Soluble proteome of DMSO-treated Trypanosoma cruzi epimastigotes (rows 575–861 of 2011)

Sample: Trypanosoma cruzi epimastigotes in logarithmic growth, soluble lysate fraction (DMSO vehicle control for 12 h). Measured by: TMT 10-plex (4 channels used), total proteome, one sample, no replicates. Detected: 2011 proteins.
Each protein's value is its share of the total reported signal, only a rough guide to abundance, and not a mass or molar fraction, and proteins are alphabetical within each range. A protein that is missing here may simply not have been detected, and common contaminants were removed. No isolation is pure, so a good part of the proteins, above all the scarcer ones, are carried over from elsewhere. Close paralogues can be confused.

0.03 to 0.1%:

| gene name | description |
| --- | --- |
| C4B63_101g35 | delta-4 fatty acid desaturase |
| C4B63_104g104 | Shk1 kinase-binding protein 15 |
| C4B63_10g100 | LETM1 and EF-hand domain-containing protein 1 |
| C4B63_10g165 | Uncharacterized protein |
| C4B63_10g167 | Uncharacterized protein |
| C4B63_10g436 | SPFH domain / Band 7 family |
| C4B63_112g17 | FIST domain-containing protein |
| C4B63_112g23 | pantothenate kinase subunit |
| C4B63_113g39 | MRB1-associated protein |
| C4B63_113g65 | protein tyrosine phosphatase |
| C4B63_117g69 | retrotransposon hot spot (RHS) protein |
| C4B63_11g20 | protein phosphatase |
| C4B63_11g25 | conserved hypothetical protein |
| C4B63_11g488 | rac serine-threonine kinase(fragment) |
| C4B63_11g67 | 3-oxo-5-alpha-steroid 4-dehydrogenase |
| C4B63_11g70 | mitochondrial RNA binding complex 1 subunit |
| C4B63_11g74 | pyruvate dehydrogenase E1 beta subunit |
| C4B63_11g83 | Eukaryotic translation initiation factor 3 subunit F |
| C4B63_127g56 | inositol polyphosphate 1-phosphatase |
| C4B63_128g41 | ADP-ribosylation factor |
| C4B63_12g197 | Alpha/beta hydrolase family |
| C4B63_12g28 | RNA-binding protein |
| C4B63_12g396 | proteasome alpha 7 subunit |
| C4B63_134g37 | orotidine-5-phosphate decarboxylase/orotate phosphoribosyltransferase |
| C4B63_13g121 | RNA-editing substrate-binding complex 6 protein domain-containing protein |
| C4B63_13g138 | proteasome subunit beta type-2 |
| C4B63_13g1491c | ribosomal protein L24 |
| C4B63_13g189 | ubiquitin-like protein |
| C4B63_13g193 | cytosolic factor SEC14 |
| C4B63_13g240 | Uncharacterized protein |
| C4B63_13g344 | Uncharacterized protein |
| C4B63_13g350 | 3-ketoacyl-CoA reductase |
| C4B63_142g6 | GMP synthase |
| C4B63_149g22 | agmatinase |
| C4B63_14g170 | 19S proteasome regulatory subunit |
| C4B63_14g200 | RNA-editing substrate-binding complex 6 protein domain-containing protein |
| C4B63_14g204 | 60S acidic ribosomal protein |
| C4B63_14g216 | Uncharacterized protein |
| C4B63_14g244 | microtubule-associated protein |
| C4B63_14g62 | kinetoplast DNA-associated protein |
| C4B63_14g68 | paraflagellar rod component |
| C4B63_15g19 | NADH-dependent fumarate reductase |
| C4B63_160g6 | poly(A)-specific ribonuclease PARN |
| C4B63_16g319 | Uncharacterized protein |
| C4B63_16g89 | conserved hypothetical protein |
| C4B63_16g95 | conserved hypothetical protein |
| C4B63_17g111 | proteasome regulatory non-ATP-ase subunit |
| C4B63_17g213 | 1-acyl-sn-glycerol-3-phosphate acyltransferase |
| C4B63_17g216 | DnaJ homolog |
| C4B63_17g243 | pumilio/PUF RNA binding protein 7 |
| C4B63_184g36 | Vesicle-associated membrane protein 7 |
| C4B63_18g148 | PAS-domain containing phosphoglycerate kinase |
| C4B63_18g168 | mago nashi-like protein |
| C4B63_18g308 | sphingosine 1-phosphate lyase |
| C4B63_198g23 | retrotransposon hot spot (RHS) protein |
| C4B63_19g207 | calpain-like cysteine peptidase |
| C4B63_19g211 | calpain cysteine peptidase(fragment) |
| C4B63_19g30 | cysteine desulfurase |
| C4B63_1g121c | cytochrome b5-like protein |
| C4B63_202g12 | cysteine peptidase |
| C4B63_206g10 | acetyltransferase |
| C4B63_207g1 | Clathrin light chain |
| C4B63_20g187 | Uncharacterized protein |
| C4B63_20g208 | Uncharacterized protein |
| C4B63_20g302 | Flagellar attachment zone protein 1 |
| C4B63_21g261 | isocitrate dehydrogenase |
| C4B63_21g53 | RNA-binding protein |
| C4B63_21g68 | small GTP-binding protein Rab11 |
| C4B63_21g86 | conserved hypothetical protein |
| C4B63_21g87 | conserved hypothetical protein |
| C4B63_21g88 | WD domain, G-beta repeat |
| C4B63_21g92 | conserved hypothetical protein |
| C4B63_220g9 | CCR4-NOT transcription complex subunit 11 |
| C4B63_221g14 | cysteine proteinase |
| C4B63_22g178 | paralyzed flagella protein 16 |
| C4B63_22g22 | ARM-like helical domain-containing protein |
| C4B63_22g23 | ARM-like helical domain-containing protein |
| C4B63_22g293 | transmembrane protein |
| C4B63_22g59 | cytidine triphosphate synthase |
| C4B63_22g81 | vesicular-fusion protein nsf |
| C4B63_234g10 | Radial spoke head protein 9 homolog |
| C4B63_235g2 | Thiosulfate sulfurtransferase/rhodanese-like domain-containing protein 3 |
| C4B63_235g5 | ubiquinone biosynthesis protein-like protein |
| C4B63_23g131 | protein farnesyltransferase alpha subunit |
| C4B63_23g203 | katanin |
| C4B63_23g204 | ATP-dependent 6-phosphofructokinase, glycosomal |
| C4B63_23g212 | serine/threonine-protein kinase |
| C4B63_23g234 | inosine-adenosine-guanosine-nucleosidehydrolase |
| C4B63_23g269 | Uncharacterized protein |
| C4B63_23g31 | 26S protease regulatory subunit |
| C4B63_241g16 | multidrug resistance protein E |
| C4B63_243g4 | Present in the outer mitochondrial membrane proteome 37 |
| C4B63_24g172 | HEAT repeat-containing protein 1 |
| C4B63_24g194 | microtubule-associated protein |
| C4B63_24g203 | Flagellar attachment zone protein 1 conserved domain-containing protein |
| C4B63_24g325 | BRCT domain-containing protein |
| C4B63_25g221 | UDP-sugar pyrophosphorylase |
| C4B63_25g288 | inosine-guanine nucleoside hydrolase |
| C4B63_268g10 | Uncharacterized protein |
| C4B63_26g201 | cAMP specific phosphodiesterase |
| C4B63_26g204 | phosphomevalonate kinase protein |
| C4B63_26g205 | proliferative cell nuclear antigen (PCNA) |
| C4B63_26g233 | mitochondrial DNA topoisomerase II |
| C4B63_26g274 | calmodulin |
| C4B63_271g10 | Hook complex protein, conserved |
| C4B63_27g168 | flagellar pocket cytoskeletal protein bilbo1 |
| C4B63_27g204 | kinetoplastid kinetochore protein 10 |
| C4B63_27g219 | Flagellum attachment zone protein 3 |
| C4B63_27g229 | cyclin 1 |
| C4B63_28g101 | signal recognition particle |
| C4B63_28g170 | Eukaryotic translation initiation factor 1 |
| C4B63_28g70 | ubiquitin carboxyl-terminal hydrolase |
| C4B63_293g4 | I/6 autoantigen |
| C4B63_297g14 | phenylalanyl-tRNA synthetase alpha chain |
| C4B63_29g3 | Phosphatidylinositol 4-phosphate 5-kinase |
| C4B63_2g223 | Uncharacterized protein |
| C4B63_2g294 | 40 kDa cyclophilin |
| C4B63_2g412 | R27-2 protein |
| C4B63_2g427 | Nucleoporin |
| C4B63_2g450 | metallo-peptidase, Clan MF, Family M17 |
| C4B63_2g527 | proteasome regulatory non-ATPase subunit 3 |
| C4B63_2g687 | Uncharacterized protein |
| C4B63_2g821 | galactokinase |
| C4B63_30g118 | glycerol-3-phosphate dehydrogenase |
| C4B63_30g168 | 60S ribosomal protein L19 |
| C4B63_30g214 | Sodium stibogluconate resistance protein |
| C4B63_30g261 | deoxyribose-phosphate aldolase |
| C4B63_310g2 | L-2-hydroxyglutarate dehydrogenase, mitochondrial |
| C4B63_314g12 | conserved hypothetical protein |
| C4B63_31g106 | Uncharacterized protein |
| C4B63_31g74 | Inositol phosphosphingolipids phospholipase C |
| C4B63_32g1132c | 60S ribosomal protein L26 |
| C4B63_32g221 | Glycerophosphoryl diester phosphodiesterase family |
| C4B63_330g12 | Eukaryotic translation initiation factor 4E-4(fragment) |
| C4B63_340g9 | retrotransposon hot spot protein (RHS) |
| C4B63_34g110 | mitochondrial carrier protein |
| C4B63_34g114 | ATP-dependent Clp protease subunit, heat shock protein 78 |
| C4B63_34g120 | kinetoplast polyadenylation/uridylation factor 1 |
| C4B63_34g161 | mucin TcSMUGL |
| C4B63_351g20c | calpain-like cysteine peptidase |
| C4B63_354g26c | 60S acidic ribosomal protein P2 beta (H6.4) |
| C4B63_35g104 | Nucleolar protein,Nop52 |
| C4B63_35g195 | retrotransposon hot spot (RHS) protein |
| C4B63_35g78 | flagellar calcium-binding protein |
| C4B63_38g144 | mitochondrial carrier protein |
| C4B63_38g164 | 60S ribosomal protein L11 |
| C4B63_38g298 | WD repeat-containing protein 92 |
| C4B63_38g47 | fructose-1,6-bisphosphatase, cytosolic |
| C4B63_38g87 | 60S ribosomal protein L10 |
| C4B63_38g98 | ubiquitin-conjugating enzyme E2 |
| C4B63_39g320 | transcription factor btf3 |
| C4B63_39g333 | eukaryotic translation initiation factor 3 subunit 2 |
| C4B63_39g340 | replication factor C, subunit 4 |
| C4B63_39g342 | phosphoenolpyruvate mutase |
| C4B63_3g1116 | Mitochondrial carrier protein |
| C4B63_3g1120 | ARMET C-terminal domain-containing protein |
| C4B63_40g121 | aldehyde dehydrogenase |
| C4B63_40g19 |  |
| C4B63_40g91 | ubiquinone biosynthesis methyltransferase |
| C4B63_41g208 | ser/thr protein phosphatase |
| C4B63_41g271 | Kinesin |
| C4B63_41g78 | conserved hypothetical protein |
| C4B63_42g180 | nitrate reductase |
| C4B63_42g187 | Uncharacterized protein |
| C4B63_42g192 | N-alpha-acetyltransferase 25, NatB auxiliary subunit |
| C4B63_42g193 | ama1 protein |
| C4B63_42g202 | aspartyl-tRNA synthetase |
| C4B63_42g217 | protein phosphatase |
| C4B63_42g240 | Uncharacterized protein |
| C4B63_42g52 | mitochondrial oligo U binding protein TBRGG1 |
| C4B63_42g56 | Alpha N-terminal protein methyltransferase 1 |
| C4B63_42g89 | importin alpha |
| C4B63_43g154 | TRAF3-interacting protein 1 |
| C4B63_43g175 | 2-oxoisovalerate dehydrogenase alpha subunit |
| C4B63_44g211 | mevalonate kinase |
| C4B63_44g252 | ubiquitin carboxyl-terminal hydrolase |
| C4B63_45g139 | serine/threonine protein kinase |
| C4B63_45g210 | pre-rrna-processing protein tsr1 homolog |
| C4B63_45g97 | eukaryotic translation initiation factor 3 subunit h |
| C4B63_45g98 | plasma membrane Ca2+ ATPase |
| C4B63_46g106 | proteasome regulatory ATPase subunit 2 |
| C4B63_46g20 | phosphoprotein phosphatase |
| C4B63_46g53 | conserved hypothetical protein |
| C4B63_47g35 | lysosomal alpha-mannosidase precursor |
| C4B63_47g42 | intraflagellar transport protein 81 |
| C4B63_47g53 | deoxyhypusine synthase |
| C4B63_47g64 | ribosomal protein S25 |
| C4B63_47g73 | importin beta-1 subunit |
| C4B63_48g104 | Major vault protein |
| C4B63_48g135 | proteasome subunit alpha type-1 |
| C4B63_48g144 | serine/threonine protein kinase |
| C4B63_48g159 | 25 kDa translation elongation factor 1-beta |
| C4B63_48g18 | 40S ribosomal protein S3 |
| C4B63_48g29 | OCRE domain-containing protein |
| C4B63_49g162 | 60S ribosomal protein L14 |
| C4B63_49g166 | alanyl-tRNA synthetase |
| C4B63_49g64 | Intraflagellar transport protein 74 homolog |
| C4B63_4g108 | Uncharacterized protein |
| C4B63_4g116 | FACT complex subunit ssrp1-B |
| C4B63_4g118 | Hsp70 protein |
| C4B63_4g1330c | 40S ribosomal protein S27 |
| C4B63_4g144 | protein transport protein SEC13 |
| C4B63_4g177 | zinc metallopeptidase |
| C4B63_4g189 | alcohol dehydrogenase |
| C4B63_4g267 | mitochondrial carrier protein |
| C4B63_4g319 | vacuolar ATP synthase subunit c |
| C4B63_4g356 | RNA-binding protein 29 |
| C4B63_4g368 | serine/threonine protein phosphatase type 5 |
| C4B63_4g424 | Sarcalumenin |
| C4B63_4g450 | 40S ribosomal protein S13 |
| C4B63_4g473 | CYTH domain containing protein |
| C4B63_4g70 | Associated kinase of Tb14-3-3 |
| C4B63_4g92 | 19S proteasome non-atpase subunit 8 |
| C4B63_51g112 | U-box domain-containing protein |
| C4B63_51g192 | protein kinase A regulatory subunit |
| C4B63_52g138 | proline racemase |
| C4B63_52g143 | Bifunctional NAD(P)H-hydrate repair enzyme |
| C4B63_52g33 | ADP/ATP mitochondrial carrier protein |
| C4B63_52g42 | glutathione synthetase |
| C4B63_52g54 | conserved hypothetical protein |
| C4B63_54g22 | conserved hypothetical protein |
| C4B63_54g5 | TFIIF-stimulated CTD phosphatase |
| C4B63_55g179 | Flagellar Member 3 |
| C4B63_57g88 | fibrillarin |
| C4B63_58g135 | heat shock protein DNAJ |
| C4B63_58g145 | R27-2 protein |
| C4B63_58g37 | conserved hypothetical protein |
| C4B63_58g50 | DNA topoisomerase IA |
| C4B63_58g64 | Major vault protein |
| C4B63_5g413 | mitochondrial RNA-binding protein 2 |
| C4B63_61g105 | Probable N6-adenine methyltransferase |
| C4B63_61g107 | FHA domain-containing protein |
| C4B63_61g72 | conserved hypothetical protein |
| C4B63_61g73 | Acyl-CoA-binding domain-containing protein 5 |
| C4B63_63g10 | Elks delta-like protein |
| C4B63_69g59 | BSD domain-containing protein |
| C4B63_69g74 | cytochrome c oxidase subunit V |
| C4B63_6g139 | NADPH--cytochrome P450 reductase |
| C4B63_6g147 | Uncharacterized protein |
| C4B63_6g227 | Eukaryotic translation initiation factor 3 subunit E |
| C4B63_6g2300c | ribosomal protein S26 |
| C4B63_6g2375c | 40S ribosomal protein S14 |
| C4B63_6g384 | DEAD-box ATP-dependent RNA helicase, mitochondrial |
| C4B63_6g411 | Replication factor A 51 kDa subunit |
| C4B63_6g489 | Something about silencing protein 10 |
| C4B63_6g562 | NAD(P)-dependent steroid dehydrogenase protein |
| C4B63_6g573 | Leucine zipper transcription factor-like protein 1 |
| C4B63_70g572c | cytochrome b5 |
| C4B63_75g42 | rRNA processing protein |
| C4B63_76g16 | NADH-cytochrome b5 reductase |
| C4B63_76g32 | guide RNA associated protein, GAP2 |
| C4B63_76g58 | Tripartite attachment complex protein 102 |
| C4B63_78g23 | nucleolar RNA-binding protein |
| C4B63_79g28 | proteasome regulatory non-ATP-ase subunit 5 |
| C4B63_7g234 | Signal recognition particle subunit SRP68 |
| C4B63_7g302 | aldose 1-epimerase-like protein |
| C4B63_7g399 | AB hydrolase-1 domain-containing protein |
| C4B63_83g62 | 60S ribosomal protein L13a |
| C4B63_83g72 | replication Factor A 28 kDa subunit |
| C4B63_83g73 | ribonucleoprotein p18, mitochondrial precursor |
| C4B63_83g85 | lysosomal/endosomal membrane protein p67(fragment) |
| C4B63_84g160c | paraflagellar rod component |
| C4B63_84g21 | conserved hypothetical protein |
| C4B63_84g25 | sterol C-24 reductase |
| C4B63_84g51 | Coiled-coil domain-containing protein 40 homolog |
| C4B63_85g69 | mitochondrial-processing peptidase subunit beta |
| C4B63_86g54 | Hypoxia up-regulated protein 1 |
| C4B63_87g17 | pitrilysin-like metalloprotease |
| C4B63_87g26 | formin homology 2 (FH2) domain protein |
| C4B63_87g32 | conserved hypothetical protein |
| C4B63_8g206 | Uncharacterized protein |
| C4B63_8g2656c | 10 kDa heat shock protein |
| C4B63_8g39 | nicalin |
| C4B63_8g467 | NMD3 family |
| C4B63_8g487 | glutathione peroxidase-like protein |
| C4B63_90g178c | conserved hypothetical protein |
| C4B63_90g49 | signal recognition particle receptor like protein |
| C4B63_91g34 | conserved hypothetical protein |
| C4B63_93g77 | Suppressor of G2 allele of SKP1 |
| C4B63_95g32 | conserved hypothetical protein |
| C4B63_97g21 | 60S ribosomal protein L34 |
| C4B63_9g2158c | ribosomal protein L27 |
| C4B63_9g247 | small nuclear ribonucleoprotein protein |
| C4B63_9g272 | NUP-1 protein |
| C4B63_9g319 | heterogeneous nuclear ribonucleoprotein H/F |
| C4B63_9g321 | guide RNA associated protein, GAP1 |
| C4B63_9g333 | cysteine peptidase, Clan CA, family C51 |